Title: Cavia porcellus Uncharacterized protein (NDUFB4) [A0A286XXR8]

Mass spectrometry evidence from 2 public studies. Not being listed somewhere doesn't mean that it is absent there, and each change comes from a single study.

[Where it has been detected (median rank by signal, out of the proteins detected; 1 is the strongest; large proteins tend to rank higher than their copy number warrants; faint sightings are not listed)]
- cochlea  #650 of 1300 (1 study)
- retina  #2600 of 6600 (1 study)
- sclera  #3700 of 6100 (1 study)
- choroid  #4000 of 6700 (1 study)